Gxylt1, Glucoside xylosyltransferase 1 in Mus musculus [Q3UHH8]

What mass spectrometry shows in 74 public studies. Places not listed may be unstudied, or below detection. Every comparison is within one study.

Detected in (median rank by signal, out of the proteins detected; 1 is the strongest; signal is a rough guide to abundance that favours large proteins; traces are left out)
  peritoneal mast cells  no. 1600 of 4700 (1 study)
  MIN6 cells  no. 2600 of 8300 (1 study)
  oocytes  no. 1400 of 2000 (1 study)
  spinal cord stem cell cultures  no. 2700 of 7700 (1 study)
  blood myeloid cells  no. 2500 of 6000 (1 study)
  gastric epithelial cells  no. 2400 of 4400 (1 study)
  calvaria  no. 2700 of 4600 (1 study)
  embryo head  no. 3500 of 7400 (1 study)
  lung fibroblasts  no. 3500 of 7100 (1 study)
  bone marrow inflammatory monocytes  no. 3500 of 6700 (1 study)
  bone marrow-derived macrophages  no. 3900 of 7800 (3 studies, 3600 to 4300)
  testis  no. 4200 of 8400 (3 studies, 2300 to 5000)
  MII oocytes  no. 3300 of 5200 (2 studies, 3000 to 3700)
  MutuDC cells  no. 3300 of 5200 (1 study)
  embryonic fibroblasts  no. 4000 of 7300 (6 studies, 3200 to 4800)
  colon epithelial cells  no. 3500 of 5800 (2 studies, 3000 to 4100)
  mini-oocytes  no. 3700 of 6000 (1 study)
  somites  no. 4200 of 7500 (1 study)
  microglia  no. 4100 of 7000 (5 studies, 390 to 4600)
  Neuro-2a cells  no. 4300 of 7200 (2 studies, 3500 to 5100)
  pelvis  no. 4000 of 6100 (1 study)
  pancreatic islets  no. 4800 of 8500 (2 studies, 4200 to 5300)
  small cell lung cancer cells  no. 3900 of 5700 (1 study)
  J774A.1 cells  no. 4100 of 5900 (1 study)
  forearm bone  no. 4200 of 6400 (1 study)
  lung  no. 4900 of 8500 (4 studies, 4100 to 6700)
  colon  no. 5100 of 9400 (2 studies, 5100 to 5200)
  posterior presomitic mesoderm  no. 4600 of 7400 (1 study)
  NIH-3T3 cells  no. 4400 of 6800 (1 study)
  hepatoma cells  no. 5000 of 8600 (1 study)
  C2C12 cells  no. 4600 of 7200 (1 study)
  anterior presomitic mesoderm  no. 4700 of 7500 (1 study)
  colon epithelium (Mus musculus with Citrobacter rodentium)  no. 4300 of 6300 (1 study)
  podocytes  no. 4700 of 7400 (1 study)
  intestinal epithelial cells  no. 4700 of 7300 (1 study)
  embryonic stem cells  no. 4800 of 7700 (2 studies, 4000 to 5700)
  liver sinusoidal endothelial cells  no. 4500 of 6500 (1 study)
  hepatocytes  no. 4900 of 7700 (2 studies, 4700 to 5200)
  forebrain  no. 4900 of 7600 (1 study)
  IMG microglial cells  no. 5100 of 8100 (1 study)
  spinal cord macrophages  no. 5300 of 8400 (1 study)
  cultured microglia  no. 4900 of 7000 (1 study)
  stomach  no. 5100 of 7700 (1 study)
  Hepa 1-6 cells  no. 5300 of 7800 (1 study)
  BV-2 cells  no. 5500 of 8100 (1 study)
  fibroblasts  no. 5500 of 7900 (1 study)
  visceral adipose tissue  no. 5900 of 8700 (1 study)
  subcutaneous adipose tissue  no. 5900 of 8700 (1 study)
  liver  no. 6000 of 8600 (3 studies, 4600 to 6000)

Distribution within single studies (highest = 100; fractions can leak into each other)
  fractions of 4T1 cells: motile vesicles 100, blebbisomes 38, 2800 g pellet 28, large extracellular vesicles 6, down to small extracellular vesicles 3

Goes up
  Myc knockout vs control [splenic follicular B cells from mice, sorted and activated in culture with anti-IgM and IL-4 for 24 h]: 1.7-fold (n=3)
  CD3/CD28 activation for 24 h vs non-stimulated, empty vector [primary CD4+ T cells from mice transduced with an empty vector]: 1.9-fold (n=4)
  CD3/CD28 activation for 48 h vs non-stimulated, empty vector [primary CD4+ T cells from mice transduced with an empty vector]: 2.5-fold (n=4)
  wild-type C. rodentium-attached cells (6 dpi) vs uninfected [EpCAM+ colonic epithelial cells sorted from distal colon of C57BL/6 mice]: 1.3-fold (n=3)
  CRM12 C. rodentium-attached cells (6 dpi) vs uninfected [EpCAM+ colonic epithelial cells sorted from distal colon of C57BL/6 mice]: 1.3-fold (n=3)
  CYLD-deficient vs wild-type, day 3 of reprogramming [mouse embryonic fibroblasts and early iPSC colonies during reprogramming with Yamanaka factors]: 1.9-fold (n=3)
  CYLD-deficient vs wild-type, day 4 of reprogramming [mouse embryonic fibroblasts and early iPSC colonies during reprogramming with Yamanaka factors]: 2.2-fold (n=3)
  Dmxl1 and Dmxl2 double knockout vs control sgRNA [conditioned Opti-MEM medium (secretome) of doxycycline-induced Cas9 mouse embryonic fibroblasts]: 3.3-fold (n=5)
  LPS (24 h) vs untreated, in MARCKS knockout cells [immortalized mouse macrophages with CRISPR MARCKS knockout]: 2.9-fold (n=3)
  wild-type Citrobacter rodentium infection vs uninfected [intestinal epithelial cells isolated from the colon of mice]: 1.3-fold (n=2)
  postnatal day 5 vs day 2 [oocytes isolated from mouse ovaries]: 2.6-fold (n=6)
  hypoxia vs normoxia, wild type [murine T cells]: 1.7-fold (n=4)

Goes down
  trametinib plus nintedanib (3 days) vs untreated [secreted proteins in concentrated culture supernatant of mouse 9091 pancreatic cancer cells]: quantified only in 9091 control (n=3)
  trametinib plus nintedanib (7 days) vs untreated [secreted proteins in concentrated culture supernatant of mouse 9091 pancreatic cancer cells]: 5-fold (n=3)
  activated vs naive [primary B cells from mouse lymph nodes]: 2.4-fold (n=3)
  anti-CD40 (40 h) vs naive [B cells purified from lymph nodes of adult C57BL/6 mice]: 2.8-fold (n=3)
  anti-CD40 + IL-4 (40 h) vs naive [B cells purified from lymph nodes of adult C57BL/6 mice]: 3.2-fold (n=3)
  anti-IgM (40 h) vs naive [B cells purified from lymph nodes of adult C57BL/6 mice]: 2.5-fold (n=3)
  anti-IgM + anti-CD40 (40 h) vs naive [B cells purified from lymph nodes of adult C57BL/6 mice]: 1.9-fold (n=3); this study has 2 more such comparisons
  4 weeks vs 1 week of age [brain of C57BL/6J mice]: 1.7-fold (n=9)
  day 3 vs day 0 of reprogramming, CYLD-deficient [mouse embryonic fibroblasts and early iPSC colonies during reprogramming with Yamanaka factors]: 1.7-fold (n=3)
  4 weeks vs 1 week of age [kidney of C57BL/6J mice]: 2.2-fold (n=10)
  IgE and IL-4 vs untreated [cultured primary mouse mast cells]: 1.6-fold (n=4)
  IgE and IL-33 vs untreated [cultured primary mouse mast cells]: 1.6-fold (n=4)
  IL-4 and IL-33 vs untreated [cultured primary mouse mast cells]: 2.8-fold (n=4)
  IgE, IL-4 and IL-33 vs untreated [cultured primary mouse mast cells]: 4.2-fold (n=4)

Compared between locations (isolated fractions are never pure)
  MoVes vs small EVs [extracellular vesicles from mouse 4T1 breast cancer cells]: 26-fold higher (n=3)
  MoVes vs large EVs [extracellular vesicles from mouse 4T1 breast cancer cells]: 12-fold higher (n=3)